**Serpinh1 (Serpin H1), Rattus norvegicus**

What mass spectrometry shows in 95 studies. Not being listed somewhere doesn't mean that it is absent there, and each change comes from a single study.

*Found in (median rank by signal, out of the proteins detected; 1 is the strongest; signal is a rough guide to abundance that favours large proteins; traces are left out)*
• RCS cells	#5 of 3400 (1 study)
• cardiac fibroblasts	#7 of 2800 (1 study)
• bone marrow mesenchymal stromal cells	#15 of 7300 (1 study)
• ovary	#17 of 2400 (1 study)
• astrocytes	#22 of 2200 (2 studies, 13 to 32)
• cardiomyocyte-neuron co-culture	#41 of 2500 (1 study)
• R28 cells	#70 of 4200 (1 study)
• skin	#34 of 780 (1 study)
• cardiomyocytes	#73 of 3500 (4 studies, 17 to 120)
• primitive heart tube	#140 of 7100 (1 study)
• atrial cardiomyocytes	#110 of 4400 (1 study)
• heart primordium	#160 of 7200 (1 study)
• cochlea	#110 of 2000 (1 study)
• biotube graft	#100 of 1600 (1 study)
• periodontal ligament	#36 of 190 (1 study)
• tendon	#38 of 220 (1 study)
• heart ventricle	#180 of 2100 (1 study)
• colon	#220 of 1800 (1 study)
• lung	#380 of 5100 (3 studies, 100 to 570)
• trigeminal ganglion	#390 of 4800 (1 study)
• glomerulus	#480 of 6200 (1 study)
• heart left ventricle	#390 of 3300 (4 studies, 210 to 500)
• cortical neurons	#430 of 3300 (2 studies, 190 to 680)
• skeletal muscle	#410 of 2600 (2 studies, 290 to 520)
• spleen	#420 of 2600 (1 study)
• heart	#390 of 2100 (13 studies, middle half 320 to 750)
• neurointermediate lobe of pituitary	#750 of 7400 (2 studies, 530 to 960)
• Sertoli cells	#660 of 4400 (1 study)
• right ventricle	#570 of 3200 (2 studies, 290 to 860)
• thymus	#670 of 3800 (1 study)
• right atrium	#850 of 5700 (1 study)
• prostate	#720 of 3900 (1 study)
• submandibular gland	#820 of 4700 (1 study)
• left atrium	#980 of 5600 (1 study)
• kidney tubules	#1100 of 5900 (1 study)
• kidney	#880 of 4000 (6 studies, 540 to 2100)
• left ventricle	#1000 of 5400 (1 study)
• spinal cord	#1000 of 4900 (5 studies, 13 to 3500)
• muscle	#660 of 1400 (1 study)
• plantaris muscle	#630 of 1100 (1 study)
• testis	#1200 of 3000 (4 studies, 630 to 2300)
• liver	#1300 of 3300 (12 studies, middle half 1100 to 1500)
• lateral septum	#1500 of 3800 (1 study)
• visual cortex	#1100 of 1900 (1 study)
• frontal cortex	#2000 of 6700 (1 study)
• cerebellum molecular layer	#1900 of 5100 (1 study)
• cerebellar white matter	#1900 of 4900 (1 study)
• cerebral cortex	#1700 of 3900 (1 study)
• medial amygdala	#1900 of 4500 (1 study)
• hippocampus	#2100 of 4600 (8 studies, middle half 1700 to 2400)
• nucleus accumbens	#2400 of 5900 (2 studies, 1500 to 3300)
• brain	#1800 of 3000 (6 studies, 1100 to 2000)
• oligodendrocyte precursor cells	#2000 of 3400 (1 study)
• medial prefrontal cortex	#3100 of 4500 (1 study)

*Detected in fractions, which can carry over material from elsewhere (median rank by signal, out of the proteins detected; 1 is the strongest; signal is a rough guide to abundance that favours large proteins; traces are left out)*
• L6 myoblasts, membranes	#79 of 6200 (1 study)
• cardiomyocytes, membranes and myofilaments	#41 of 1500 (1 study)
• right ventricle, mitochondria	#170 of 2500 (1 study)
• neonatal ventricular myocytes, culture medium	#120 of 620 (1 study)
• spleen, extracellular matrix extract	#140 of 480 (1 study)
• liver, microsomes	#930 of 5400 (1 study)
• hippocampus, synaptoneurosomes	#1000 of 3800 (1 study)
• frontal cortex, synaptosomes	#1600 of 6700 (1 study)

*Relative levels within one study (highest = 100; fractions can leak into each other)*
• lung 100, skeletal muscle 52, heart 41, kidney 31, down to brain 4
• lung 100, skeletal muscle 75, kidney 35, testis 12

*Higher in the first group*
• right cerebral cortex of adult rats; MCAO with 7 days reperfusion vs sham: 2.5-fold (n=4)
• right cerebral cortex of adult rats; MCAO with 14 days reperfusion vs sham: 2.4-fold (n=4)
• heart tissue of rats; myocardial infarction vs sham operation, 15 days after operation: 2.6-fold (n=3)
• heart tissue of rats; 15 days vs day of myocardial infarction, untreated: 1.8-fold (n=3)
• hearts of young Sprague-Dawley rats, males and females pooled; doxorubicin vs saline: 2.4-fold (n=6)
• hippocampus of 8.5-month-old male rats; NHE6 knockout vs wild type: 1.4-fold (n=7)
• neonatal rat ventricular myocytes in culture; Tbx18 transduction vs GFP transduction: 1.5-fold (n=5)

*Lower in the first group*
• membrane-enriched fraction of rat L6 myoblast cell line differentiated into myotubes; 3 days of differentiation vs undifferentiated myoblasts: 1.6-fold (n=3)
• membrane-enriched fraction of rat L6 myoblast cell line differentiated into myotubes; 7-day myotubes vs undifferentiated myoblasts: 2.2-fold (n=3)

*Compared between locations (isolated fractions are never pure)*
• Rattus norvegicus; C6 glioma cells vs astrocytes: quantified only in Astrocytes alone (n=11)
• Rattus norvegicus; cardiac fibroblasts vs cardiomyocytes: 1.5-fold higher (n=3)
• femoral bone tissue of rats; defect callus with scaffold vs contralateral bone, diabetic rats, 21 days: 1.5-fold higher (n=4)
• Rattus norvegicus; kidney vs lung: 3-fold lower (n=8, technical repeats)
• Rattus norvegicus; kidney vs liver: 2.3-fold higher (n=3)
• Rattus norvegicus; tubules vs glomeruli, after ex vivo perifusion: 2.7-fold lower (n=3)
• Rattus norvegicus; liver vs brain: 2.2-fold higher (n=8, technical repeats)
• Rattus norvegicus; lung vs kidney: 2.7-fold higher (n=4)
• Rattus norvegicus; skeletal muscle vs liver, both fresh frozen: 3.3-fold higher (n=4)
• Rattus norvegicus; leg muscle vs kidney: 2.3-fold higher (n=4)
• Rattus norvegicus; testis vs kidney: 2.9-fold lower (n=4)

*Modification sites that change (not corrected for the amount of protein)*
• S140 phosphorylation (Q5RJR9): rat cardiac cells in an in vitro model of myocardial hypertrophy and fibrosis; myocardial hypertrophy and fibrosis model vs control: 2.2-fold lower (n=3)